Homo sapiens SNX25 – Sorting nexin-25

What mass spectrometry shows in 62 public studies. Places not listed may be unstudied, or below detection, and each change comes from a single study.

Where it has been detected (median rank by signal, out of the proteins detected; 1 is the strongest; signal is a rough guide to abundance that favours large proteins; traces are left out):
* meninges	no. 1100 of 3100 (1 study)
* colon goblet cells	no. 2100 of 6800 (1 study)
* UPMM3 cells	no. 2000 of 3200 (1 study)
* embryonic stem cells	no. 3100 of 7200 (1 study)
* OVCAR-3 cells	no. 3200 of 7300 (1 study)
* rectal cancer	no. 2400 of 4000 (1 study)
* SU.86.86 cells	no. 3600 of 7900 (1 study)
* TT cells	no. 3600 of 8100 (1 study)
* prefrontal cortex	no. 3900 of 8500 (1 study)
* kidney tubular epithelial cells	no. 4100 of 9200 (1 study)
* proximal tubular epithelial cells	no. 3400 of 6400 (1 study)
* PEO1 cells	no. 3500 of 6300 (1 study)
* ARPE-19 cells	no. 4100 of 8300 (1 study)
* OV81.2 cells	no. 3900 of 7200 (1 study)
* retinal pigment epithelium	no. 3900 of 7100 (1 study)
* Hs 578T cells	no. 3500 of 5800 (1 study)
* granulosa cells	no. 3200 of 4600 (1 study)
* placenta barrier model	no. 4000 of 7000 (1 study)
* renal proximal tubular epithelial cells	no. 3800 of 6400 (1 study)
* OV231 cells	no. 4100 of 7200 (1 study)
* iPSC-derived retinal pigment epithelium	no. 4200 of 7600 (1 study)
* colon organoids	no. 4200 of 7400 (1 study)
* renal proximal tubular epithelial cells (Homo sapiens with BK polyomavirus)	no. 3900 of 6400 (1 study)
* dermal fibroblasts	no. 3800 of 5900 (1 study)
* CD8+ CAR-T cells	no. 4100 of 6400 (1 study)
* LS1034 cells	no. 4700 of 7900 (1 study)
* valve interstitial cells	no. 4700 of 7600 (1 study)
* mesangial cells	no. 4500 of 6800 (1 study)
* HMy2.C1R cells	no. 4700 of 7700 (1 study)
* enteroids	no. 4400 of 6300 (1 study)
* SK-MEL-28 cells	no. 5800 of 11000 (1 study)
* HT-1080 cells	no. 5200 of 8500 (2 studies, 5000 to 5400)
* HFFF-TERT fibroblasts (Homo sapiens with Vaccinia virus)	no. 4900 of 7200 (1 study)
* iPSC-derived neuronal cells	no. 5100 of 7600 (1 study)
* CD4+ T cells	no. 5100 of 7700 (1 study)
* HFFF-TERT fibroblasts	no. 4900 of 7000 (1 study)
* SH-SY5Y cells	no. 5600 of 8900 (2 studies, 5100 to 6100)
* MD55A3 cells	no. 5300 of 7700 (1 study)
* Mast97 cells	no. 5600 of 8700 (1 study)
* D283 Med cells	no. 5900 of 9600 (1 study)
* HEK293 cells	no. 5600 of 8700 (3 studies, 4200 to 7200)
* 1321N1 cells	no. 6300 of 11000 (1 study)
* MDA-MB-231 cells	no. 5900 of 9400 (1 study)
* MM.1S cells	no. 5800 of 8300 (1 study)
* iPSC-derived cardiomyocytes	no. 6700 of 11000 (1 study)
* HCT116 cells	no. 7000 of 11000 (1 study)

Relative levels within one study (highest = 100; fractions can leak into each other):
* HCC1419 cells 100, SUM149PT cells 93, CAL-51 cells 81, MDA-MB-157 cells 60, down to MCF7 cells 38
* SUM185PE cells 100, MDA-MB-231 cells 86, BT-549 cells 84, MDA-MB-453 cells 63, down to HCC1937 cells 48
* COG-LL-356h cells 100, CCRF-SB cells 78, 380 cells 52, KOPN-8 cells 49, down to DND-41 cells 9
* SU.86.86 cells 100, TT cells 72, COR-L24 cells 17, KYSE-270 cells 4

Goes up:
* EBV infection (7 days) vs uninfected — primary B cells isolated from human peripheral blood and cultured — 1.7× (n=3)
* EBV infection (14 days) vs uninfected — primary B cells isolated from human peripheral blood and cultured — 2.2× (n=3)
* EBV infection (28 days) vs uninfected — primary B cells isolated from human peripheral blood and cultured — 2.7× (n=3)
* cortical organoids (BrainPhys medium) vs undifferentiated iPSCs — 10-week cortical organoids differentiated from human induced pluripotent stem cells vs human induced pluripotent stem cells (UCLiOO017-A-1 line) — quantified only in BrainPhys organoid (n=3)
* embryoid body differentiation vs undifferentiated stem cells — embryoid bodies differentiated from human HS980 embryonic stem cells vs human HS980 embryonic stem cells — 1.4× (n=3)
* Ngn2-induced neurons (18 days) vs hiPSCs — human hiPSC-derived Ngn2-induced neurons vs human hiPSCs — 6.6× (n=2)
* day 2 vs day 0 of neuronal differentiation — H9 human embryonic stem cells differentiating into induced neurons by NGN2 induction — 1.5× (n=2)
* day 6 vs day 0 of neuronal differentiation — H9 human embryonic stem cells differentiating into induced neurons by NGN2 induction — 1.5× (n=2)
* day 8 vs day 0 of neuronal differentiation — H9 human embryonic stem cells differentiating into induced neurons by NGN2 induction — 1.7× (n=2)
* day 10 vs day 0 of neuronal differentiation — H9 human embryonic stem cells differentiating into induced neurons by NGN2 induction — 1.8× (n=2)
* day 12 vs day 0 of neuronal differentiation — H9 human embryonic stem cells differentiating into induced neurons by NGN2 induction — 1.7× (n=2)
* day 21 of neuronal differentiation vs undifferentiated iPSCs — human KOLF2.1J iPSCs differentiated into neurons in culture — 1.9× (n=5)
* CL1-5 cell line vs CL1-0 cell line — membrane proteins from human lung adenocarcinoma cell lines — 2.3× (n=3)
* TGF-β1 (10 days) vs untreated — human MCF10A cells — 1.4× (n=2)
* 500 nM brequinar (7 days) vs DMSO — human PaTu-8902 pancreatic cancer cells — 1.3× (n=3)
* MPP8 knockout vs non-targeting control — human SK-N-BE2 neuroblastoma cells expressing Cas9 — quantified only in MPP8 knockout (n=3)
* 4 days vs 0 min of differentiation — human pluripotent stem cells differentiating into cerebral organoids — 1.6× (n=4)
* 8 days vs 0 min of differentiation — human pluripotent stem cells differentiating into cerebral organoids — 1.7× (n=4)
* day 90 vs day 60 — intact dorsal forebrain-enriched telencephalic organoids grown from human H9 embryonic stem cells — 1.3× (n=3)
* TBXT-inhibiting DARPin D4 vs control DARPin E3_5, both with non-targeting sgRNA — human UM-Chor1 chordoma cells expressing Cas9 — 1.6× (n=3)

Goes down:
* day 9 of differentiation vs day 0 iPSCs — human Ff-I01 iPSCs differentiated into hepatocyte-like cells in 2D culture — 1.5× (n=3)
* day 11 of differentiation vs day 0 iPSCs — human Ff-I01 iPSCs differentiated into hepatocyte-like cells in 2D culture — 1.6× (n=3)
* day 13 of differentiation vs day 0 iPSCs — human Ff-I01 iPSCs differentiated into hepatocyte-like cells in 2D culture — 2.1× (n=3)
* day 21 of differentiation vs day 0 iPSCs — human Ff-I01 iPSCs differentiated into hepatocyte-like cells in 2D culture — 2.8× (n=3)
* chronic BRAF-inhibitor resistant vs parental, both DMSO-treated — human K029A melanoma cells — 1.4× (n=3)
* squamous cell carcinoma vs adenocarcinoma — early-stage non-small cell lung cancer tumours — 1.4× (n=32)
* large cell carcinoma vs adenocarcinoma — early-stage non-small cell lung cancer tumours — 1.4× (n=22)
* ALKAL2 with lorlatinib vs ALKAL2 alone, 24 h — human NB1 neuroblastoma cells — 1.3× (n=2)
* differentiation for 10 days vs undifferentiated, wild type — human SH-SY5Y neuroblastoma cells — 1.7× (n=3)

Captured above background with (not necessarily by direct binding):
* SLC6A8 wild-type pull-down vs GFP alone — Strep-Tactin pull-downs from human HEK293 Jump-In cells expressing Strep-HA tagged bait — quantified only in SLC6A8 WT (n=2)

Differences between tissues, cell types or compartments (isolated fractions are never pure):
* membrane/organelle fraction vs cytosol, resting cells — Homo sapiens CD4+ T cells — 1.7× higher (n=3)